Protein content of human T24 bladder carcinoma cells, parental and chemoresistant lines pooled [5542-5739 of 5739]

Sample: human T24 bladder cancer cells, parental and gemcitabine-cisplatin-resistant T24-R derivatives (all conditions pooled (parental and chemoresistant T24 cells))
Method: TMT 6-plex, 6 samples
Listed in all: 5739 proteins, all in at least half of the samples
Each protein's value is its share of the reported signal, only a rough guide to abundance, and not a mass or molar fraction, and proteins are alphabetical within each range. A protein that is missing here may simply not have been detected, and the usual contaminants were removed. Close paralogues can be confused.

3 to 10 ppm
A1E282 – Beta-actin
A8K3W7 – GDP-fucose protein O-fucosyltransferase 2
A8K6Q8 – Transferrin receptor protein 1
A8K8Z3 – cDNA FLJ77613, highly similar to Homo sapiens tousled-like kinase 1 (TLK1), mRNA
ACOT6
ACP1
ACT
ACTB
ACTG1
AGO3
AMFR
ANAPC16
AP5B1
ATG2A
ATP13A3
ATP5F1B
B2R4A2 – Cytochrome b-c1 complex subunit 7
B2R984 – cDNA, FLJ94268, highly similar to Homo sapiens histone 1, H1e (HIST1H1E), mRNA
B2RB32 – Alpha-1,4 glucan phosphorylase
B3KMN2 – cDNA FLJ11695 fis, clone HEMBA1005019, highly similar to Homo sapiens SCC-112 protein (SCC-112), mRNA
B3KMW0 – Conserved oligomeric Golgi complex subunit 5
B4DGP7 – Nucleolar protein 12
B4DH43 – cDNA FLJ56433, highly similar to Collagen alpha-2(IV) chain
B4DN54 – cDNA FLJ55111, highly similar to Sorting and assembly machinery component 50 homolog
B4DPU1 – cDNA FLJ60776
B4DS05 – cDNA FLJ59403, highly similar to Nucleosome assembly protein 1-like 4
B4DVH8 – sn-1-specific diacylglycerol lipase
B4DXL9 – cDNA FLJ53677, highly similar to Drebrin-like protein
B4DYP5 – cDNA FLJ54725, highly similar to Ankyrin repeat domain-containing protein 13
B4DZH7 – cDNA FLJ56367
B4E0B2 – cDNA FLJ51426, highly similar to Adapter-related protein complex 3 beta-1 subunit
B4E245 – cDNA FLJ61538, highly similar to Switch-associated protein 70
B4E334 – cDNA FLJ51465, highly similar to Phosphate-regulating neutral endopeptidase
B7Z4C7 – cDNA FLJ57321, moderately similar to Moesin
BCR
C2CD2
C9orf40
CBFB
CCDC102A
CCNA2
CEBPZ
CENPI
CHD5
CHML
CHST14
CHURC1
CLCN6
CSRP1
CYFIP2
CYRIA
DDT3
DHX32
DMXL1
DMXL2
DNA2
DOCK6
E7EVH7 – Kinesin light chain
EEF1A
ELP5
EPHB4
ERO1B
ERVK3-1
F6MF26 – Zinc transporter
FGFR2
FLJ00144
FLJ40629
FRAS1
FUBP1
GALNT4
GAPD
GAPDHS
GEN1
GRAMD2B
H1-1
H2BC1
H7C0S8 – Argininosuccinate lyase
H7C417 – Mitochondrial fission process protein 1
hCG_40733
HECTD4
HEXA
HLA-C
HNRPA3
IPO13
JUND
KANK1
KCTD10
KCTD17
KCTD2
KHDRBS3
KMT2B
LOC392647
LRCH1
LTBR
LYRM4
MADD
MAGEA6
MAPK13
MBNL2
MED25
MEF2D/DAZAP1
MID1
MPRIP
MT1L
MYH6
NAA16
NCK2
NEDD4
NLRP1
NRDE2
NXT2
ORMDL2
PABPN1
PCDHGA6
PFKFB3
PIAS1
PIGL
PKN3
PLEKHF1
PLEKHF2
POFUT2
POTEI
PPP1R3D
PPP2R5B
PREX1
PRKAA2
PRKCZ
PRR12
PTGFRN
PTP4A1
Q2VIP3 – Polyadenylate-binding protein
Q59HE3 – Calpastatin
Q6ZMY0 – cDNA FLJ16598 fis, clone TESTI4006473, weakly similar to ATP-dependent RNA helicase A
Q6ZQY1 – cDNA FLJ46809 fis, clone TRACH3035451
Q86WD0 – RNA helicase
Q9HD72 – Krueppel-related zinc finger protein SBZF5
Q9UK31 – Pyruvate kinase M2
R3HDM1
RANBP10
RAPGEF2
REEP6
RGPD8
RTTN
SAAL1
SEC61G
SH2B3
SLC7A6
SNX33
SPG3A
STARD4
TAF9
TASOR2
TBC1D17
TCAF2C
TMEM131
TMEM154
TPM1
TRIM22
TSGA10
TTN
TXNRD1
UBE2E3
UNQ2523
USP33
V9P4H4 – Membrane-associated guanylate kinase, WW and PDZ domain-containing protein 1
VWF
XDH
ZNF277
ZNG1C

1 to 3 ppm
A2NX49 – Acetyl-CoA carboxylase 1
A8K5C2 – MTOR-associated protein MEAK7
ANKRD13D
ASPM
ATP1A4
B4DL14 – ATP synthase subunit gamma
B4E1Z8 – cDNA FLJ60392
B4E326 – cDNA FLJ57450
BRPF3
CHTF18
DENND5A
DPP8
GAS6
GMPR
H1-2
H2AC18
KIF3C
MAPKAPK2
PIAS2
Q6ZQU7 – Paxillin
Q8TAS0 – ATP synthase subunit gamma
Q9P0C6 – HSPC255
RGPD1
SMARCD3
SORBS1
TAF9B
TSPYL1
YTHDC2

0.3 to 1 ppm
CCT6A
HSP90AA2P